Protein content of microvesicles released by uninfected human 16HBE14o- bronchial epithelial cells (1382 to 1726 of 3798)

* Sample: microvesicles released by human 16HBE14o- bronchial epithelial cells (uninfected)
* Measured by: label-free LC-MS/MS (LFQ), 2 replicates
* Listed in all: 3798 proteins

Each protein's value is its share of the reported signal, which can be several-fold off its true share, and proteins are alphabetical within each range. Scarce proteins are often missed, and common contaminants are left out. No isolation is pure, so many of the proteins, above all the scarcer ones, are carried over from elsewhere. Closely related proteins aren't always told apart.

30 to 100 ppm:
* ATP-binding cassette sub-family F member 2 (ABCF2)
* Golgi resident protein GCP60 (ACBD3): known location: Golgi and mitochondrion
* Apoptotic chromatin condensation inducer in the nucleus (ACIN1): known location: nucleus and nucleoplasm
* Peroxisomal acyl-coenzyme A oxidase 1 (ACOX1): known location: peroxisome
* Alpha-centractin (ACTR1A): known location: cytoplasm and cytoskeleton
* Acireductone dioxygenase (ADI1): known location: cytoplasm and nucleus
* ADP-dependent glucokinase (ADPGK): known location: secreted
* Afadin (AFDN): known location: cell junction and adherens junction
* Agrin (AGRN): known location: secreted and extracellular space
* S-adenosylhomocysteine hydrolase-like protein 1 (AHCYL1): known location: endoplasmic reticulum and cytoplasm
* Aflatoxin B1 aldehyde reductase member 2 (AKR7A2): known location: mitochondrion and Golgi
* Dolichyl-phosphate beta-glucosyltransferase (ALG5): known location: endoplasmic reticulum
* Annexin A4 (ANXA4): known location: zymogen granule membrane
* AP-1 complex subunit beta-1 (AP1B1): known location: Golgi and cytoplasmic vesicle
* AP-2 complex subunit mu (AP2M1): known location: cell membrane and membrane
* AP-2 complex subunit sigma (AP2S1): known location: cell membrane and membrane
* Acylamino-acid-releasing enzyme (APEH): known location: cytoplasm
* Brefeldin A-inhibited guanine nucleotide-exchange protein 2 (ARFGEF2): known location: cytoplasm and membrane
* Rho GDP-dissociation inhibitor 2 (ARHGDIB): known location: cytoplasm and cytosol
* Rho guanine nucleotide exchange factor 1 (ARHGEF1): known location: cytoplasm and membrane
* Ubiquitin-like-conjugating enzyme ATG3 (ATG3): known location: cytoplasm
* Atlastin-2 (ATL2): known location: endoplasmic reticulum
* V-type proton ATPase subunit E 1 (ATP6V1E1): known location: apical cell membrane and cytoplasmic vesicle
* Large proline-rich protein BAG6 (BAG6): known location: cytoplasm and cytosol
* Bargin (BARGIN/SH3BP1): known location: cell membrane and cytoplasm
* Apoptosis regulator BAX (BAX): known location: mitochondrion and cytoplasm
* Bromodomain adjacent to zinc finger domain protein 1A (BAZ1A): known location: nucleus
* BH3-interacting domain death agonist (BID): known location: cytoplasm and mitochondrion
* Protein BUD31 homolog (BUD31): known location: nucleus
* Macrophage-capping protein (CAPG): known location: nucleus and cytoplasm
* Calpastatin (CAST)
* Caveolin-2 (CAV2): known location: nucleus and cytoplasm
* Carbonyl reductase [NADPH] 3 (CBR3): known location: cytoplasm
* Coiled-coil and C2 domain-containing protein 1A (CC2D1A): known location: cytoplasm and nucleus
* CCN family member 1 (CCN1): known location: secreted
* Programmed cell death 1 ligand 1 (CD274): known location: cell membrane and early endosome membrane
* Tumor necrosis factor receptor superfamily member 5 (CD40): known location: cell membrane and secreted
* Hsp90 co-chaperone Cdc37 (CDC37): known location: cytoplasm
* Cadherin-3 (CDH3): known location: cell membrane
* Cyclin-dependent kinase 2 (CDK2): known location: cytoplasm and cytoskeleton
* CCAAT/enhancer-binding protein zeta (CEBPZ): known location: nucleus
* Cingulin (CGN): known location: cell junction and tight junction
* Charged multivesicular body protein 1a (CHMP1A): known location: cytoplasm and endosome membrane
* Claudin-6 (CLDN6): known location: cell junction and tight junction
* ATP-dependent clpX-like chaperone, mitochondrial (CLPX): known location: mitochondrion
* CKLF-like MARVEL transmembrane domain-containing protein 6 (CMTM6): known location: cell membrane and early endosome membrane
* COP9 signalosome complex subunit 2 (COPS2): known location: cytoplasm and nucleus
* COP9 signalosome complex subunit 4 (COPS4): known location: cytoplasm and nucleus
* COP9 signalosome complex subunit 5 (COPS5): known location: cytoplasm and cytosol
* COP9 signalosome complex subunit 6 (COPS6): known location: nucleus and cytoplasm
* COP9 signalosome complex subunit 8 (COPS8): known location: cytoplasm and nucleus
* Cytochrome c oxidase assembly protein COX20, mitochondrial (COX20): known location: mitochondrion
* Protein disulfide isomerase CRELD2 (CRELD2): known location: endoplasmic reticulum
* Crk-like protein (CRKL)
* Casein kinase I isoform alpha (CSNK1A1/CSNK1A1L): known location: cytoplasm and cytoskeleton
* Casein kinase II subunit alpha' (CSNK2A2): known location: nucleus and cytoplasm
* C-terminal-binding protein 2 (CTBP2): known location: nucleus and synapse
* Cytoplasmic FMR1-interacting protein 1 (CYFIP1): known location: cytoplasm and perinuclear region
* Small ribosomal subunit protein mS29 (DAP3): known location: mitochondrion
* Drebrin-like protein (DBNL): known location: cytoplasm and cytoskeleton
* Lipoamide acyltransferase component of branched-chain alpha-keto acid dehydrogenase complex, mitochondrial (DBT): known location: mitochondrion
* Deoxycytidine kinase (DCK): known location: nucleus
* DDRGK domain-containing protein 1 (DDRGK1): known location: endoplasmic reticulum
* D-dopachrome decarboxylase (DDT/DDTL): known location: cytoplasm
* Probable ATP-dependent RNA helicase DDX27 (DDX27): known location: nucleus and nucleolus
* Probable ATP-dependent RNA helicase DDX47 (DDX47): known location: nucleus and nucleolus
* 2,4-dienoyl-CoA reductase [(3E)-enoyl-CoA-producing], mitochondrial (DECR1): known location: mitochondrion
* Density-regulated protein (DENR): known location: cytoplasm
* Dihydrofolate reductase (DHFR): known location: mitochondrion and cytoplasm
* H/ACA ribonucleoprotein complex subunit DKC1 (DKC1): known location: nucleus and nucleolus
* Dynein axonemal heavy chain 11 (DNAH11): known location: cytoplasm and cytoskeleton
* DnaJ homolog subfamily C member 5 (DNAJC5): known location: cytoplasm and cytosol
* DnaJ homolog subfamily C member 7 (DNAJC7): known location: cytoplasm and nucleus
* Dynamin-1-like protein (DNM1L): known location: cytoplasm and cytosol
* Dipeptidyl peptidase 3 (DPP3): known location: cytoplasm and cytosol
* Cytoplasmic dynein 1 light intermediate chain 2 (DYNC1LI2): known location: cytoplasm and cytoskeleton
* EH domain-binding protein 1-like protein 1 (EHBP1L1): known location: endosome
* EH domain-containing protein 4 (EHD4): known location: early endosome membrane and recycling endosome membrane
* Eukaryotic translation initiation factor 2A (EIF2A)
* Translation initiation factor eIF2B subunit gamma (EIF2B3): known location: cytoplasm and cytosol
* Eukaryotic translation initiation factor 3 subunit G (EIF3G): known location: cytoplasm and nucleus
* Eukaryotic translation initiation factor 3 subunit J (EIF3J): known location: cytoplasm
* Eukaryotic initiation factor 4A-II (EIF4A2)
* Eukaryotic translation initiation factor 4B (EIF4B)
* Eukaryotic translation initiation factor 4 gamma 2 (EIF4G2)
* Eukaryotic translation initiation factor 4H (EIF4H): known location: cytoplasm and perinuclear region
* Very long chain fatty acid elongase 5 (ELOVL5): known location: endoplasmic reticulum and cell projection
* ER membrane protein complex subunit 10 (EMC10): known location: endoplasmic reticulum and secreted
* Endoplasmic reticulum membrane protein complex subunit 7 (EMC7): known location: endoplasmic reticulum
* Emerin (EMD): known location: nucleus
* Endonuclease domain-containing 1 protein (ENDOD1): known location: secreted
* Band 4.1-like protein 2 (EPB41L2): known location: cytoplasm and cytoskeleton
* Epidermal growth factor receptor kinase substrate 8-like protein 2 (EPS8L2): known location: cytoplasm and cell projection
* Endoplasmic reticulum aminopeptidase 1 (ERAP1): known location: endoplasmic reticulum
* Endoplasmic reticulum-Golgi intermediate compartment protein 3 (ERGIC3): known location: endoplasmic reticulum and Golgi
* Extended synaptotagmin-2 (ESYT2): known location: cell membrane and endoplasmic reticulum
* Fatty acid-binding protein 5 (FABP5): known location: cytoplasm and nucleus
* Phenylalanine--tRNA ligase alpha subunit (FARSA): known location: cytoplasm
* Filamin-binding LIM protein 1 (FBLIM1): known location: cell junction and focal adhesion
* Squalene synthase (FDFT1): known location: endoplasmic reticulum
* Four and a half LIM domains protein 2 (FHL2): known location: cytoplasm and nucleus
* Mitochondrial fission 1 protein (FIS1): known location: mitochondrion and peroxisome
* Peptidyl-prolyl cis-trans isomerase FKBP8 (FKBP8): known location: mitochondrion
* Protein flightless-1 homolog (FLII): known location: nucleus and cytoplasm
* Flotillin-2 (FLOT2): known location: cell membrane and membrane
* RNA-binding protein FXR2 (FXR2): known location: cytoplasm and cytoplasmic ribonucleoprotein granule
* Glutamine amidotransferase-like class 1 domain-containing protein 3, mitochondrial (GATD3): known location: mitochondrion
* Glycine cleavage system H protein, mitochondrial (GCSH): known location: mitochondrion
* GDP-L-fucose synthase (GFUS)
* Guanine nucleotide-binding protein G(s) subunit alpha isoforms XLas (GNAS): known location: cell membrane and apical cell membrane
* Bifunctional UDP-N-acetylglucosamine 2-epimerase/N-acetylmannosamine kinase (GNE): known location: cytoplasm and cytosol
* Guanine nucleotide-binding protein-like 1 (GNL1)
* Golgin subfamily A member 2 (GOLGA2): known location: Golgi and endoplasmic reticulum
* COP9 signalosome complex subunit 1 (GPS1): known location: cytoplasm and nucleus
* Progranulin (GRN): known location: secreted and lysosome
* Gasdermin-D (GSDMD): known location: cytoplasm and cytosol
* Glycogen synthase kinase-3 beta (GSK3B): known location: cytoplasm and nucleus
* Histone H1.1 (H1-1): known location: nucleus and chromosome
* Host cell factor 1 (HCFC1): known location: cytoplasm and nucleus
* Hepatoma-derived growth factor (HDGF): known location: nucleus and cytoplasm
* HEAT repeat-containing protein 1 (HEATR1): known location: nucleus and nucleolus
* HIG1 domain family member 2A, mitochondrial (HIGD2A): known location: mitochondrion
* Hexokinase-2 (HK2): known location: mitochondrion and cytoplasm
* E3 ubiquitin-protein ligase HUWE1 (HUWE1): known location: cytoplasm and nucleus
* Inhibitor of nuclear factor kappa-B kinase-interacting protein (IKBIP): known location: endoplasmic reticulum
* 2-hydroxyacyl-CoA lyase 2 (ILVBL): known location: endoplasmic reticulum
* Integrin alpha-6 (ITGA6): known location: cell membrane
* 3-ketodihydrosphingosine reductase (KDSR): known location: endoplasmic reticulum
* Alpha-ketoglutarate dehydrogenase component 4 (KGD4): known location: mitochondrion
* Kinesin light chain 1 (KLC1): known location: cell projection and growth cone
* Histone-lysine N-methyltransferase 2A (KMT2A): known location: nucleus
* Kinectin (KTN1): known location: endoplasmic reticulum
* Laminin subunit alpha-3 (LAMA3): known location: secreted and extracellular space
* Laminin subunit gamma-2 (LAMC2): known location: secreted and extracellular space
* Ragulator complex protein LAMTOR5 (LAMTOR5): known location: lysosome and cytoplasm
* Ribosomal biogenesis protein LAS1L (LAS1L): known location: nucleus and nucleolus
* Lamin-B2 (LMNB2): known location: nucleus
* Lysophosphatidylcholine acyltransferase 2 (LPCAT2): known location: endoplasmic reticulum and Golgi
* Lipoma-preferred partner (LPP): known location: nucleus and cytoplasm
* Leucine-rich repeat-containing protein 47 (LRRC47)
* Protein LSM12 (LSM12): known location: cytoplasm
* U6 snRNA-associated Sm-like protein LSm6 (LSM6): known location: cytoplasm and nucleus
* Luc7-like protein 3 (LUC7L3): known location: nucleus
* Acyl-protein thioesterase 2 (LYPLA2): known location: cytoplasm
* Serine/threonine-protein kinase MARK2 (MARK2): known location: cell membrane and cytoplasm
* Muscleblind-like protein 1 (MBNL1): known location: nucleus and cytoplasm
* Methylcrotonoyl-CoA carboxylase subunit alpha, mitochondrial (MCCC1): known location: mitochondrion
* NAD-dependent malic enzyme, mitochondrial (ME2): known location: mitochondrion
* Methionine aminopeptidase 1 (METAP1): known location: cytoplasm
* ER membrane protein complex subunit 5 (MMGT1): known location: endoplasmic reticulum and Golgi
* Mannose-P-dolichol utilization defect 1 protein (MPDU1): known location: membrane
* Double-strand break repair protein MRE11 (MRE11): known location: nucleus and chromosome
* Large ribosomal subunit protein uL2m (MRPL2): known location: mitochondrion
* Large ribosomal subunit protein uL23m (MRPL23): known location: mitochondrion
* Large ribosomal subunit protein uL24m (MRPL24): known location: mitochondrion
* Large ribosomal subunit protein uL3m (MRPL3): known location: mitochondrion
* Large ribosomal subunit protein mL43 (MRPL43): known location: mitochondrion
* Large ribosomal subunit protein mL45 (MRPL45): known location: mitochondrion
* Large ribosomal subunit protein mL46 (MRPL46): known location: mitochondrion
* Large ribosomal subunit protein mL53 (MRPL53): known location: mitochondrion
* Large ribosomal subunit protein bL9m (MRPL9): known location: mitochondrion
* Small ribosomal subunit protein uS12m (MRPS12): known location: mitochondrion
* Small ribosomal subunit protein mS40 (MRPS18B): known location: mitochondrion
* Small ribosomal subunit protein mS22 (MRPS22): known location: mitochondrion
* Small ribosomal subunit protein mS23 (MRPS23): known location: mitochondrion
* Small ribosomal subunit protein mS27 (MRPS27): known location: cytoplasm and mitochondrion
* Large ribosomal subunit protein mL65 (MRPS30): known location: mitochondrion
* Small ribosomal subunit protein mS34 (MRPS34): known location: mitochondrion
* Small ribosomal subunit protein mS35 (MRPS35): known location: mitochondrion
* Small ribosomal subunit protein uS9m (MRPS9): known location: mitochondrion
* mRNA turnover protein 4 homolog (MRTO4): known location: nucleus and nucleolus
* DNA mismatch repair protein Msh6 (MSH6): known location: nucleus and chromosome
* Metastasis-associated protein MTA2 (MTA2): known location: nucleus
* S-methyl-5'-thioadenosine phosphorylase (MTAP): known location: cytoplasm and nucleus
* Exosome RNA helicase MTR4 (MTREX): known location: nucleus and nucleoplasm
* Metaxin-1 (MTX1): known location: membrane and mitochondrion
* Diphosphomevalonate decarboxylase (MVD): known location: cytoplasm
* c-Myc-binding protein (MYCBP): known location: cytoplasm and nucleus
* Unconventional myosin-Vc (MYO5C)
* N-acetyl-D-glucosamine kinase (NAGK)
* N-acetylneuraminate-9-phosphate synthase (NANS)
* Condensin complex subunit 3 (NCAPG): known location: nucleus and cytoplasm
* BOS complex subunit NCLN (NCLN): known location: endoplasmic reticulum
* Protein NDRG1 (NDRG1): known location: cytoplasm and cytosol
* Protein NDRG3 (NDRG3)
* NADH dehydrogenase [ubiquinone] 1 beta subcomplex subunit 1 (NDUFB1): known location: mitochondrion
* NADH dehydrogenase [ubiquinone] 1 beta subcomplex subunit 5, mitochondrial (NDUFB5): known location: mitochondrion
* NADH dehydrogenase [ubiquinone] 1 beta subcomplex subunit 7 (NDUFB7): known location: mitochondrion
* NADH dehydrogenase [ubiquinone] iron-sulfur protein 7, mitochondrial (NDUFS7): known location: mitochondrion
* Ubiquitin-like protein NEDD8 (NEDD8): known location: nucleus
* Nuclear factor NF-kappa-B p105 subunit (NFKB1): known location: cytoplasm and nucleus
* Protein Niban 2 (NIBAN2): known location: cytoplasm and cytosol
* 60S ribosome subunit biogenesis protein NIP7 homolog (NIP7): known location: nucleus and nucleolus
* Nucleolar complex protein 2 homolog (NOC2L): known location: nucleus and nucleoplasm
* BOS complex subunit NOMO2 (NOMO2/NOMO3): known location: endoplasmic reticulum
* H/ACA ribonucleoprotein complex subunit 3 (NOP10): known location: nucleus and nucleolus
* Nuclear protein localization protein 4 homolog (NPLOC4): known location: cytoplasm and cytosol
* Nuclear ubiquitous casein and cyclin-dependent kinase substrate 1 (NUCKS1): known location: nucleus and chromosome
* NudC domain-containing protein 2 (NUDCD2): known location: chromosome and centromere
* Nuclear pore complex protein Nup160 (NUP160): known location: nucleus and nuclear pore complex
* Nuclear pore membrane glycoprotein 210 (NUP210): known location: nucleus and nuclear pore complex
* Nucleoporin Nup37 (NUP37): known location: chromosome and centromere
* Nuclear pore complex protein Nup50 (NUP50): known location: nucleus and nuclear pore complex
* Nuclear pore complex protein Nup85 (NUP85): known location: nucleus and nuclear pore complex
* Overexpressed in colon carcinoma 1 protein (OCC1)
* UDP-N-acetylglucosamine--peptide N-acetylglucosaminyltransferase 110 kDa subunit (OGT): known location: nucleus and cytoplasm
* OTU domain-containing protein 4 (OTUD4): known location: cytoplasm and nucleus
* Mitochondrial inner membrane protein OXA1L (OXA1L): known location: mitochondrion
* Protein PBDC1 (PBDC1)
* Pyruvate carboxylase, mitochondrial (PC): known location: mitochondrion
* Protein RRP5 homolog (PDCD11): known location: nucleus and nucleolus
* Programmed cell death protein 6 (PDCD6): known location: endoplasmic reticulum and cytoplasmic vesicle
* Sister chromatid cohesion protein PDS5 homolog A (PDS5A): known location: nucleus
* Sister chromatid cohesion protein PDS5 homolog B (PDS5B): known location: nucleus
* Astrocytic phosphoprotein PEA-15 (PEA15): known location: cytoplasm
* Phosphatidylethanolamine-binding protein 1 (PEBP1): known location: cytoplasm
* Proline-, glutamic acid- and leucine-rich protein 1 (PELP1): known location: nucleus and nucleolus
* Prefoldin subunit 2 (PFDN2): known location: nucleus and cytoplasm
* Phosphoacetylglucosamine mutase (PGM3)
* GPI-anchor transamidase component PIGS (PIGS): known location: endoplasmic reticulum
* Plakophilin-2 (PKP2): known location: nucleus and cell junction
* Urokinase-type plasminogen activator (PLAU): known location: secreted
* 5'-3' exonuclease PLD3 (PLD3): known location: endoplasmic reticulum and lysosome
* Serine/threonine-protein kinase PLK1 (PLK1): known location: nucleus and chromosome
* Procollagen-lysine,2-oxoglutarate 5-dioxygenase 1 (PLOD1): known location: rough endoplasmic reticulum membrane
* Phospholipid scramblase 1 (PLSCR1): known location: cell membrane and nucleus
* Plexin-B2 (PLXNB2): known location: cell membrane
* Phosphomannomutase 2 (PMM2): known location: cytoplasm
* Mitochondrial-processing peptidase subunit alpha (PMPCA): known location: mitochondrion
* Pinin (PNN): known location: nucleus and cell junction
* Polymerase delta-interacting protein 2 (POLDIP2): known location: mitochondrion and nucleus
* DNA-directed RNA polymerase II subunit RPB2 (POLR2B): known location: nucleus
* Serum paraoxonase/arylesterase 2 (PON2): known location: membrane
* Peptidyl-prolyl cis-trans isomerase G (PPIG): known location: nucleus
* Peptidyl-prolyl cis-trans isomerase H (PPIH): known location: nucleus and cytoplasm
* Protein phosphatase 1G (PPM1G): known location: cytoplasm and membrane
* Serine/threonine-protein phosphatase PP1-gamma catalytic subunit (PPP1CC): known location: cytoplasm and nucleus
* Serine/threonine-protein phosphatase 2A 65 kDa regulatory subunit A beta isoform (PPP2R1B)
* Serine/threonine-protein phosphatase 2A 55 kDa regulatory subunit B alpha isoform (PPP2R2A)
* Protein phosphatase 3 catalytic subunit alpha (PPP3CA): known location: cytoplasm and cell membrane
* Serine/threonine-protein phosphatase 6 catalytic subunit (PPP6C): known location: mitochondrion and cytoplasm
* Serine/threonine-protein phosphatase 6 regulatory subunit 3 (PPP6R3): known location: cytoplasm and nucleus
* cAMP-dependent protein kinase type I-alpha regulatory subunit (PRKAR1A): known location: cell membrane
* U4/U6 small nuclear ribonucleoprotein Prp3 (PRPF3): known location: nucleus
* U4/U6 small nuclear ribonucleoprotein Prp4 (PRPF4): known location: nucleus
* Phosphoribosyl pyrophosphate synthase-associated protein 2 (PRPSAP2)
* Proteasome subunit beta type-7 (PSMB7): known location: cytoplasm and nucleus
* 26S proteasome non-ATPase regulatory subunit 10 (PSMD10): known location: cytoplasm and nucleus
* Small ribosomal subunit protein mS39 (PTCD3): known location: mitochondrion
* Peptidyl-tRNA hydrolase 2, mitochondrial (PTRH2): known location: mitochondrion
* Putative peptidyl-tRNA hydrolase PTRHD1 (PTRHD1)
* Pumilio homolog 3 (PUM3): known location: nucleus and nucleolus
* Pyrroline-5-carboxylate reductase 1, mitochondrial (PYCR1): known location: mitochondrion
* Ras-related protein Rab-18 (RAB18): known location: endoplasmic reticulum and Golgi
* Geranylgeranyl transferase type-2 subunit alpha (RABGGTA)
* Ras-related protein Rap-1A (RAP1A): known location: cell membrane and cytoplasm
* Histone-binding protein RBBP4 (RBBP4): known location: nucleus and chromosome
* RNA-binding protein 26 (RBM26)
* RNA-binding protein 4 (RBM4): known location: nucleus and nucleolus
* Mitochondrial Rho GTPase 2 (RHOT2): known location: mitochondrion
* Antiviral innate immune response receptor RIG-I (RIGI): known location: cytoplasm and cell projection
* E3 ubiquitin-protein ligase RNF114 (RNF114): known location: cytoplasm and nucleus
* Ribosomal protein S6 kinase alpha-1 (RPS6KA1): known location: nucleus and cytoplasm
* Ribosomal protein S6 kinase alpha-4 (RPS6KA4): known location: nucleus
* Ras-related protein R-Ras2 (RRAS2): known location: cell membrane and Golgi
* Ribonucleoside-diphosphate reductase subunit M2 (RRM2): known location: cytoplasm and nucleus
* RRP12-like protein (RRP12): known location: nucleus and nucleolus
* Histone deacetylase complex subunit SAP18 (SAP18): known location: nucleus and cytoplasm
* Spliceosome associated factor 3, U4/U6 recycling protein (SART3): known location: nucleus and nucleoplasm
* Saccharopine dehydrogenase-like oxidoreductase (SCCPDH)
* Protein SCO1 homolog, mitochondrial (SCO1): known location: mitochondrion
* 45 kDa calcium-binding protein (SDF4): known location: Golgi and cytoplasm
* Protein transport protein Sec24C (SEC24C): known location: cytoplasmic vesicle and copii-coated vesicle membrane
* Protein transport protein Sec31A (SEC31A): known location: cytoplasm and cytoplasmic vesicle
* Translocation protein SEC63 homolog (SEC63): known location: endoplasmic reticulum
* Nucleoporin SEH1 (SEH1L): known location: chromosome and centromere
* Protein sel-1 homolog 1 (SEL1L): known location: endoplasmic reticulum
* Splicing factor 3B subunit 6 (SF3B6): known location: nucleus
* Serine hydroxymethyltransferase, cytosolic (SHMT1): known location: cytoplasm
* Superkiller complex protein 8 (SKIC8): known location: nucleus and cytoplasm
* Mitochondrial glutamate carrier 1 (SLC25A22): known location: mitochondrion
* Adenosine 3'-phospho 5'-phosphosulfate transporter 1 (SLC35B2): known location: Golgi
* WD40 repeat-containing protein SMU1 (SMU1): known location: cytoplasm and nucleus
* Synaptosomal-associated protein 23 (SNAP23): known location: cell membrane and synapse
* U2 small nuclear ribonucleoprotein B'' (SNRPB2): known location: nucleus
* Sorting nexin-2 (SNX2): known location: early endosome membrane and cell projection
* Sorting nexin-6 (SNX6): known location: early endosome and early endosome membrane
* Protein SON (SON): known location: nucleus
* Sepiapterin reductase (SPR): known location: cytoplasm
* Serine palmitoyltransferase 1 (SPTLC1): known location: endoplasmic reticulum
* SRSF protein kinase 1 (SRPK1): known location: cytoplasm and nucleus
* Signal recognition particle receptor subunit alpha (SRPRA): known location: endoplasmic reticulum
* Serine/arginine repetitive matrix protein 1 (SRRM1): known location: nucleus
* Serine/arginine-rich splicing factor 10 (SRSF10): known location: nucleus and cytoplasm
* Statherin (STATH): known location: secreted
* Serine/threonine-protein kinase 3 (STK3): known location: cytoplasm and nucleus
* Stathmin (STMN1): known location: cytoplasm and cytoskeleton
* Sulfotransferase 2B1 (SULT2B1): known location: cytoplasm and cytosol
* Synaptogyrin-2 (SYNGR2): known location: cytoplasmic vesicle membrane and cytoplasmic vesicle
* Synaptojanin-2-binding protein (SYNJ2BP): known location: mitochondrion
* TATA-binding protein-associated factor 2N (TAF15): known location: nucleus and cytoplasm
* Transaldolase (TALDO1): known location: nucleus and cytoplasm
* Tubulin-specific chaperone A (TBCA): known location: cytoplasm and cytoskeleton
* V-type proton ATPase 116 kDa subunit a 3 (TCIRG1): known location: membrane
* Treacle protein (TCOF1): known location: nucleus and nucleolus
* THO complex subunit 3 (THOC3): known location: nucleus
* Nucleolysin TIAR (TIAL1): known location: nucleus and cytoplasm
* Mitochondrial import inner membrane translocase subunit Tim23 (TIMM23/TIMM23B): known location: mitochondrion
* Mitochondrial import inner membrane translocase subunit TIM44 (TIMM44): known location: mitochondrion
* Transmembrane 9 superfamily member 4 (TM9SF4): known location: membrane and Golgi
* Putative divalent cation/proton antiporter TMEM165 (TMEM165): known location: Golgi
* Protein kish-A (TMEM167A): known location: Golgi
* Transmembrane protein 205 (TMEM205): known location: membrane
* Transmembrane protein 245 (TMEM245): known location: membrane
* Transmembrane protein 70, mitochondrial (TMEM70): known location: mitochondrion
* Transmembrane protein 87A (TMEM87A): known location: cell membrane and Golgi
* Sigma intracellular receptor 2 (TMEM97): known location: rough endoplasmic reticulum membrane and nucleus
* Protein disulfide-isomerase TMX3 (TMX3): known location: endoplasmic reticulum
* Mitochondrial import receptor subunit TOM5 homolog (TOMM5): known location: mitochondrion
* Torsin-1A (TOR1A): known location: endoplasmic reticulum and nucleus
* Nucleoprotein TPR (TPR): known location: nucleus and nuclear pore complex
* Thyroid receptor-interacting protein 6 (TRIP6): known location: cytoplasm and cytoskeleton
* Translocator protein (TSPO): known location: mitochondrion
* Twinfilin-1 (TWF1): known location: cytoplasm and cytoskeleton
* Thioredoxin domain-containing protein 12 (TXNDC12): known location: endoplasmic reticulum
* Thymidylate synthase (TYMS): known location: nucleus and cytoplasm
* UDP-N-acetylhexosamine pyrophosphorylase (UAP1): known location: cytoplasm and cytosol
* Ubiquitin-conjugating enzyme E2 C (UBE2C)
* SUMO-conjugating enzyme UBC9 (UBE2I): known location: nucleus and cytoplasm
* Ubiquitin-conjugating enzyme E2 J1 (UBE2J1): known location: endoplasmic reticulum
* Ubiquitin-conjugating enzyme E2 S (UBE2S)
* Ubiquilin-2 (UBQLN2): known location: cytoplasm and nucleus
* E3 ubiquitin-protein ligase UBR4 (UBR4): known location: cytoplasm and cytoskeleton
* Ubiquitin carboxyl-terminal hydrolase isozyme L3 (UCHL3): known location: cytoplasm
* E3 UFM1-protein ligase 1 (UFL1): known location: endoplasmic reticulum and cytoplasm
* UTP--glucose-1-phosphate uridylyltransferase (UGP2): known location: cytoplasm
* Protein unc-45 homolog A (UNC45A): known location: cytoplasm and perinuclear region
* Ubiquitin carboxyl-terminal hydrolase 10 (USP10): known location: cytoplasm and nucleus
* Ubiquitin carboxyl-terminal hydrolase 7 (USP7): known location: nucleus and cytoplasm
* WD repeat-containing protein 18 (WDR18): known location: nucleus and nucleolus
* WD repeat-containing protein 3 (WDR3): known location: nucleus and nucleolus
* WD repeat-containing protein 36 (WDR36): known location: nucleus and nucleolus
* Transcriptional coactivator YAP1 (YAP1): known location: cytoplasm and nucleus
* Tyrosine-protein kinase Yes (YES1): known location: cell membrane and cytoplasm
* Protein ZNRD2 (ZNRD2): known location: cytoplasm